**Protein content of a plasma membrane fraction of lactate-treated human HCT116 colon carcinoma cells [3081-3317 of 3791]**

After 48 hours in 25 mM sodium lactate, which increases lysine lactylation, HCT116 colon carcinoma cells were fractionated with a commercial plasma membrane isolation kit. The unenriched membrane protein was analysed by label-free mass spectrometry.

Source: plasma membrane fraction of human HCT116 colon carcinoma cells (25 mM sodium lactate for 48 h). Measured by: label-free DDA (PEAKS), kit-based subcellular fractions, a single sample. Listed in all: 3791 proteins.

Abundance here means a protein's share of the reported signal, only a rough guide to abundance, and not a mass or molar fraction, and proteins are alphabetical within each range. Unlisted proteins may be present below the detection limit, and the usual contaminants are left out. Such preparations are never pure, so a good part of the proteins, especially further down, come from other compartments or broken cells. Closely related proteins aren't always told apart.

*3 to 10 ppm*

| gene name | name | annotated in |
| --- | --- | --- |
| ABHD12 | Lysophosphatidylserine lipase ABHD12 | endoplasmic reticulum |
| ABHD14B | Putative protein-lysine deacylase ABHD14B | cytoplasm and nucleus |
| ABHD16A | Phosphatidylserine lipase ABHD16A | membrane |
| ACOT11 | Acyl-coenzyme A thioesterase 11 | mitochondrion and cytoplasm |
| ACOT8 | Acyl-coenzyme A thioesterase 8 | peroxisome |
| ACTR10 | Actin-related protein 10 | cytoplasm and cytoskeleton |
| ADGRG6 | Adhesion G-protein coupled receptor G6 | cell membrane |
| ADK | Adenosine kinase | nucleus and cytoplasm |
| AFTPH | Aftiphilin | cytoplasm and perinuclear region |
| AHCYL2 | Adenosylhomocysteinase 3 | cytoplasm and microsome |
| AKAP8 | A-kinase anchor protein 8 | nucleus and nucleolus |
| AKAP9 | A-kinase anchor protein 9 | Golgi and cytoplasm |
| ANGEL1 | Protein angel homolog 1 |  |
| ANKH | Mineralization regulator ANKH | cell membrane |
| ANKMY2 | Ankyrin repeat and MYND domain-containing protein 2 | cell projection and cilium |
| ARFIP2 | Arfaptin-2 | Golgi |
| ARIH1 | E3 ubiquitin-protein ligase ARIH1 | cytoplasm and nucleus |
| ARL2BP | ADP-ribosylation factor-like protein 2-binding protein | cytoplasm and mitochondrion |
| ATP1A4 | Sodium/potassium-transporting ATPase subunit alpha-4 | cell membrane |
| ATXN8 | Ataxin-8 | nucleus |
| AXL | Tyrosine-protein kinase receptor UFO | cell membrane |
| BCAP29 | B-cell receptor-associated protein 29 | endoplasmic reticulum |
| BDH1 | D-beta-hydroxybutyrate dehydrogenase, mitochondrial | mitochondrion |
| BNIP1 | Vesicle transport protein SEC20 | endoplasmic reticulum and mitochondrion |
| BRAT1 | Integrator complex assembly factor BRAT1 | nucleus and cytoplasm |
| C17orf75 | Protein Njmu-R1 | Golgi and cytoplasmic vesicle |
| CBFB | Core-binding factor subunit beta | nucleus |
| CBX5 | Chromobox protein homolog 5 | nucleus and chromosome |
| CC2D1A | Coiled-coil and C2 domain-containing protein 1A | cytoplasm and nucleus |
| CCDC50 | Coiled-coil domain-containing protein 50 | cytoplasm |
| CD2BP2 | CD2 antigen cytoplasmic tail-binding protein 2 | cytoplasm and nucleus |
| CDK9 | Cyclin-dependent kinase 9 | nucleus and cytoplasm |
| CENPV | Centromere protein V | chromosome and centromere |
| CGN | Cingulin | cell junction and tight junction |
| CHID1 | Chitinase domain-containing protein 1 | secreted and lysosome |
| CLASP1 | CLIP-associating protein 1 | cytoplasm and cytoskeleton |
| COA6 | Cytochrome c oxidase assembly factor 6 homolog | mitochondrion |
| COG3 | Conserved oligomeric Golgi complex subunit 3 | Golgi |
| COPS7B | COP9 signalosome complex subunit 7b | cytoplasm and nucleus |
| COQ9 | Ubiquinone biosynthesis protein COQ9, mitochondrial | mitochondrion |
| COX11 | Cytochrome c oxidase assembly protein COX11, mitochondrial | mitochondrion |
| CST3 | Cystatin-C | secreted |
| CUX1 | Homeobox protein cut-like 1 | nucleus |
| CUX2 | Homeobox protein cut-like 2 | nucleus |
| DHRS4 | Dehydrogenase/reductase SDR family member 4 | peroxisome and nucleus |
| DNAJB6 | DnaJ homolog subfamily B member 6 | cytoplasm and perinuclear region |
| DNAJC1 | DnaJ homolog subfamily C member 1 | endoplasmic reticulum and nucleus |
| DOCK6 | Dedicator of cytokinesis protein 6 | cytoplasm and perinuclear region |
| DPEP1 | Dipeptidase 1 | apical cell membrane and cell projection |
| DVL2 | Segment polarity protein dishevelled homolog DVL-2 | cell membrane and cytoplasm |
| EHHADH | Peroxisomal bifunctional enzyme | peroxisome |
| EIF2B2 | Translation initiation factor eIF2B subunit beta | cytoplasm and cytosol |
| EMC4 | ER membrane protein complex subunit 4 | endoplasmic reticulum |
| EML3 | Echinoderm microtubule-associated protein-like 3 | cytoplasm and cytoskeleton |
| EPN3 | Epsin-3 | cytoplasm and perinuclear region |
| ERCC3 | General transcription and DNA repair factor IIH helicase/translocase subunit XPB | nucleus |
| ERI1 | 3'-5' exoribonuclease 1 | cytoplasm and nucleus |
| EXOSC9 | Exosome complex component RRP45 | cytoplasm and nucleus |
| FAM114A1 | Protein NOXP20 | cytoplasm |
| FAM234B | Protein FAM234B | membrane and Golgi |
| FAM241A | Uncharacterized protein FAM241A | membrane |
| FLAD1 | FAD synthase | mitochondrion and cytoplasm |
| FNBP1L | Formin-binding protein 1-like | cytoplasm and cytoskeleton |
| FTH1 | Ferritin heavy chain | cytoplasm and lysosome |
| FZD2 | Frizzled-2 | membrane and cell membrane |
| GAN | Gigaxonin | cytoplasm and cytoskeleton |
| GDAP2 | Ganglioside-induced differentiation-associated protein 2 |  |
| GEMIN2 | Gem-associated protein 2 | nucleus and gem |
| GET4 | Golgi to ER traffic protein 4 homolog | cytoplasm and cytosol |
| GLMN | Glomulin |  |
| GNG4 | Guanine nucleotide-binding protein G(I)/G(S)/G(O) subunit gamma-4 | cell membrane |
| GOLPH3L | Golgi phosphoprotein 3-like | Golgi |
| GPKOW | G-patch domain and KOW motifs-containing protein | nucleus |
| GRK6 | G protein-coupled receptor kinase 6 | membrane |
| H2AC21 | Histone H2A type 2-B | nucleus and chromosome |
| HABP4 | Intracellular hyaluronan-binding protein 4 | nucleus and cytoplasm |
| HDAC3 | Histone deacetylase 3 | nucleus and chromosome |
| HEBP1 | Heme-binding protein 1 | cytoplasm |
| HEBP2 | Heme-binding protein 2 | cytoplasm and mitochondrion |
| HFE | Hereditary hemochromatosis protein | cell membrane |
| HMGCL | Hydroxymethylglutaryl-CoA lyase, mitochondrial | mitochondrion and peroxisome |
| HSPA1L | Heat shock 70 kDa protein 1-like |  |
| HTRA2 | Serine protease HTRA2, mitochondrial | mitochondrion and endoplasmic reticulum |
| IMPA1 | Inositol monophosphatase 1 | cytoplasm |
| INPP5K | Inositol polyphosphate 5-phosphatase K | endoplasmic reticulum and cytoplasm |
| INTS9 | Integrator complex subunit 9 | nucleus and cytoplasm |
| IRGQ | Immunity-related GTPase family Q protein | lysosome and cytoplasmic vesicle |
| ITGA7 | Integrin alpha-7 | membrane |
| LARP1 | La-related protein 1 | cytoplasm and cytoplasmic granule |
| LMF2 | Lipase maturation factor 2 | endoplasmic reticulum |
| LPCAT4 | Lysophospholipid acyltransferase LPCAT4 | endoplasmic reticulum |
| LRATD2 | Protein LRATD2 |  |
| LRCH1 | Leucine-rich repeat and calponin homology domain-containing protein 1 | cytoplasm |
| LRP8 | Low-density lipoprotein receptor-related protein 8 | cell membrane and secreted |
| LRSAM1 | E3 ubiquitin-protein ligase LRSAM1 | cytoplasm |
| MAP2K4 | Dual specificity mitogen-activated protein kinase kinase 4 | cytoplasm and nucleus |
| MAPK14 | Mitogen-activated protein kinase 14 | cytoplasm and nucleus |
| MARK4 | MAP/microtubule affinity-regulating kinase 4 | cytoplasm and cytoskeleton |
| MICU2 | Calcium uptake protein 2, mitochondrial | mitochondrion |
| MID1 | E3 ubiquitin-protein ligase Midline-1 | cytoplasm and cytoskeleton |
| MPI | Mannose-6-phosphate isomerase | cytoplasm |
| MPRIP | Myosin phosphatase Rho-interacting protein | cytoplasm and cytoskeleton |
| MREG | Melanoregulin | apical cell membrane and melanosome membrane |
| MRI1 | Methylthioribose-1-phosphate isomerase | nucleus and cytoplasm |
| MRPL17 | Large ribosomal subunit protein bL17m | mitochondrion |
| MRPL47 | Large ribosomal subunit protein uL29m | mitochondrion |
| MRPS18C | Small ribosomal subunit protein bS18m | mitochondrion |
| NAA25 | N-alpha-acetyltransferase 25, NatB auxiliary subunit | cytoplasm |
| NAGPA | N-acetylglucosamine-1-phosphodiester alpha-N-acetylglucosaminidase | Golgi |
| NEDD4L | E3 ubiquitin-protein ligase NEDD4-like | cytoplasm and Golgi |
| NEU1 | Sialidase-1 | lysosome and cell membrane |
| NKRF | NF-kappa-B-repressing factor | nucleus and nucleolus |
| NMNAT1 | Nicotinamide/nicotinic acid mononucleotide adenylyltransferase 1 | nucleus |
| NOTCH2 | Neurogenic locus notch homolog protein 2 | cell membrane and nucleus |
| NRDC | Nardilysin | mitochondrion and cell projection |
| NTPCR | Cancer-related nucleoside-triphosphatase |  |
| NUDT2 | Bis(5'-nucleosyl)-tetraphosphatase [asymmetrical] |  |
| NUP153 | Nuclear pore complex protein Nup153 | nucleus and nuclear pore complex |
| NUP43 | Nucleoporin Nup43 | chromosome and centromere |
| NUP85 | Nuclear pore complex protein Nup85 | nucleus and nuclear pore complex |
| OGFR | Opioid growth factor receptor | cytoplasm and nucleus |
| ORC5 | Origin recognition complex subunit 5 | nucleus and chromosome |
| PARD3 | Partitioning defective 3 homolog | cytoplasm and endomembrane system |
| PCYT1A | Choline-phosphate cytidylyltransferase A | cytoplasm and cytosol |
| PDZD8 | PDZ domain-containing protein 8 | endoplasmic reticulum |
| PHLDB2 | Pleckstrin homology-like domain family B member 2 | cytoplasm and cell cortex |
| PIH1D1 | PIH1 domain-containing protein 1 | nucleus |
| PIR | Pirin | nucleus and cytoplasm |
| PISD | Phosphatidylserine decarboxylase proenzyme, mitochondrial | mitochondrion and cytoplasm |
| PLEKHG3 | Pleckstrin homology domain-containing family G member 3 | cytoplasm and cytoskeleton |
| PNKP | Bifunctional polynucleotide phosphatase/kinase | nucleus and chromosome |
| POLR1A | DNA-directed RNA polymerase I subunit RPA1 | nucleus and nucleolus |
| POLR2A | DNA-directed RNA polymerase II subunit RPB1 | nucleus and cytoplasm |
| PPIE | Peptidyl-prolyl cis-trans isomerase E | nucleus |
| PPP2CB | Serine/threonine-protein phosphatase 2A catalytic subunit beta isoform | cytoplasm and nucleus |
| PPP2R5E | Serine/threonine-protein phosphatase 2A 56 kDa regulatory subunit epsilon isoform | cytoplasm |
| PPP6C | Serine/threonine-protein phosphatase 6 catalytic subunit | mitochondrion and cytoplasm |
| PRKCE | Protein kinase C epsilon type | cytoplasm and cytoskeleton |
| PTP4A2 | Protein tyrosine phosphatase type IVA 2 | cell membrane and early endosome |
| PTPRS | Receptor-type tyrosine-protein phosphatase S | cell membrane and cell projection |
| PURB | Transcriptional regulator protein Pur-beta | nucleus |
| RAB22A | Ras-related protein Rab-22A | endosome membrane and cell membrane |
| RAB3D | Ras-related protein Rab-3D | cell membrane |
| RAB3GAP2 | Rab3 GTPase-activating protein non-catalytic subunit | cytoplasm and endoplasmic reticulum |
| RAET1G | UL-16 binding protein 5 | cell membrane and endoplasmic reticulum |
| RAET1L | UL16-binding protein 6 | cell membrane and endoplasmic reticulum |
| RALYL | RNA-binding Raly-like protein |  |
| RBM12 | RNA-binding protein 12 | nucleus |
| RBM34 | RNA-binding protein 34 | nucleus and nucleolus |
| RFT1 | Man(5)GlcNAc(2)-PP-dolichol translocation protein RFT1 | endoplasmic reticulum |
| RING1 | E3 ubiquitin-protein ligase RING1 | nucleus |
| RINT1 | RAD50-interacting protein 1 | cytoplasm and endoplasmic reticulum |
| RMC1 | Regulator of MON1-CCZ1 complex | lysosome and late endosome membrane |
| RMDN1 | Regulator of microtubule dynamics protein 1 | cytoplasm and cytoskeleton |
| RNF126 | E3 ubiquitin-protein ligase RNF126 | cytoplasm and nucleus |
| RNF20 | E3 ubiquitin-protein ligase BRE1A | nucleus |
| RNMT | mRNA cap guanine-N(7) methyltransferase | nucleus |
| RPRD1B | Regulation of nuclear pre-mRNA domain-containing protein 1B | nucleus |
| RRM2 | Ribonucleoside-diphosphate reductase subunit M2 | cytoplasm and nucleus |
| SCFD2 | Sec1 family domain-containing protein 2 |  |
| SCO2 | Protein SCO2 homolog, mitochondrial | mitochondrion |
| SHKBP1 | SH3KBP1-binding protein 1 | lysosome |
| SLC1A3 | Excitatory amino acid transporter 1 | cell membrane |
| SLC35A2 | UDP-galactose translocator | endoplasmic reticulum and Golgi |
| SLC35C1 | GDP-fucose transporter 1 | Golgi |
| SLC6A8 | Sodium- and chloride-dependent creatine transporter 1 | cell membrane and apical cell membrane |
| SLC9A6 | Sodium/hydrogen exchanger 6 | endosome membrane and recycling endosome membrane |
| SMAD2 | Mothers against decapentaplegic homolog 2 | cytoplasm and nucleus |
| SMAD3 | Mothers against decapentaplegic homolog 3 | cytoplasm and nucleus |
| SMARCAD1 | SWI/SNF-related matrix-associated actin-dependent regulator of chromatin subfamily A containing DEAD/H box 1 | nucleus and chromosome |
| SMARCC2 | SWI/SNF complex subunit SMARCC2 | nucleus |
| SNX27 | Sorting nexin-27 | early endosome membrane and cytoplasm |
| SRPK1 | SRSF protein kinase 1 | cytoplasm and nucleus |
| SUPT5H | Transcription elongation factor SPT5 | nucleus |
| TASOR2 | Protein TASOR 2 |  |
| TBC1D9B | TBC1 domain family member 9B | membrane |
| TBCE | Tubulin-specific chaperone E | cytoplasm and cytoskeleton |
| TBP | TATA-box-binding protein | nucleus |
| TFB1M | Dimethyladenosine transferase 1, mitochondrial | mitochondrion |
| THUMPD1 | THUMP domain-containing protein 1 |  |
| TIMM8A | Mitochondrial import inner membrane translocase subunit Tim8 A | mitochondrion |
| TINAGL1 | Tubulointerstitial nephritis antigen-like | secreted |
| TM2D3 | TM2 domain-containing protein 3 | membrane |
| TMEM126A | Transmembrane protein 126A | mitochondrion |
| TMEM67 | Meckelin | cell membrane and endoplasmic reticulum |
| TMT1B | Thiol S-methyltransferase TMT1B | endoplasmic reticulum and lipid droplet |
| TYMP | Thymidine phosphorylase |  |
| UBA3 | NEDD8-activating enzyme E1 catalytic subunit |  |
| UBE2Q1 | Ubiquitin-conjugating enzyme E2 Q1 | nucleus and cell projection |
| UBFD1 | Ubiquitin domain-containing protein UBFD1 |  |
| UBXN6 | UBX domain-containing protein 6 | cytoplasm and cytosol |
| UCHL3 | Ubiquitin carboxyl-terminal hydrolase isozyme L3 | cytoplasm |
| ULBP2 | UL16-binding protein 2 | cell membrane and endoplasmic reticulum |
| USP19 | Ubiquitin carboxyl-terminal hydrolase 19 | endoplasmic reticulum |
| VPS33A | Vacuolar protein sorting-associated protein 33A | cytoplasmic vesicle and late endosome membrane |
| VPS36 | Vacuolar protein-sorting-associated protein 36 | cytoplasm and endosome |
| WIPF2 | WAS/WASL-interacting protein family member 2 | cytoplasm and cytoskeleton |
| XPOT | Exportin-T | nucleus and cytoplasm |
| YTHDF1 | YTH domain-containing family protein 1 | cytoplasm and p-body |
| YTHDF3 | YTH domain-containing family protein 3 | cytoplasm and cytosol |
| ZFAND1 | AN1-type zinc finger protein 1 | cytoplasm and stress granule |
| ZNF24 | Zinc finger protein 24 | nucleus |

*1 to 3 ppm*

| gene | protein name | annotated in |
| --- | --- | --- |
| ABCB8 | Mitochondrial potassium channel ATP-binding subunit | mitochondrion |
| ACOT13 | Acyl-coenzyme A thioesterase 13 | cytoplasm and cytosol |
| ACOX3 | Peroxisomal acyl-coenzyme A oxidase 3 | peroxisome |
| CSTF1 | Cleavage stimulation factor subunit 1 | nucleus |
| DHPS | Deoxyhypusine synthase |  |
| DNM3 | Dynamin-3 | cytoplasm and cytoskeleton |
| FAM83H | Protein FAM83H | cytoplasm and cytoskeleton |
| FBXL2 | F-box/LRR-repeat protein 2 | membrane |
| GID8 | Glucose-induced degradation protein 8 homolog | cytoplasm and nucleus |
| GLCE | D-glucuronyl C5-epimerase | Golgi |
| GPHN | Gephyrin | postsynaptic cell membrane and cell membrane |
| GTPBP1 | GTP-binding protein 1 | cytoplasm |
| HAS3 | Hyaluronan synthase 3 | cell membrane and Golgi |
| IAH1 | Isoamyl acetate-hydrolyzing esterase 1 homolog |  |
| IGBP1 | Immunoglobulin-binding protein 1 | cytoplasm |
| IQGAP2 | Ras GTPase-activating-like protein IQGAP2 |  |
| LEMD2 | LEM domain-containing protein 2 | nucleus and cytoplasm |
| LNPK | Endoplasmic reticulum junction formation protein lunapark | endoplasmic reticulum |
| LTBR | Tumor necrosis factor receptor superfamily member 3 | membrane |
| MAD1L1 | Mitotic spindle assembly checkpoint protein MAD1 | nucleus and chromosome |
| MALSU1 | Mitochondrial assembly of ribosomal large subunit protein 1 | mitochondrion |
| NELFA | Negative elongation factor A | nucleus |
| NOTCH1 | Neurogenic locus notch homolog protein 1 | cell membrane and late endosome membrane |
| NUCKS1 | Nuclear ubiquitous casein and cyclin-dependent kinase substrate 1 | nucleus and chromosome |
| PAK1 | Serine/threonine-protein kinase PAK 1 | cytoplasm and cell junction |
| PALS1 | Protein PALS1 | Golgi and cell membrane |
| PNPLA7 | Patatin-like phospholipase domain-containing protein 7 | endoplasmic reticulum and lipid droplet |
| POLR2B | DNA-directed RNA polymerase II subunit RPB2 | nucleus |
| PPP6R3 | Serine/threonine-protein phosphatase 6 regulatory subunit 3 | cytoplasm and nucleus |
| PSMD9 | 26S proteasome non-ATPase regulatory subunit 9 |  |
| PTRHD1 | Putative peptidyl-tRNA hydrolase PTRHD1 |  |
| SDSL | Serine dehydratase-like |  |
| STK16 | Serine/threonine-protein kinase 16 | cytoplasm and perinuclear region |
| TDRKH | Tudor and KH domain-containing protein | cytoplasm and mitochondrion |
| YIF1B | Protein YIF1B | endoplasmic reticulum and Golgi |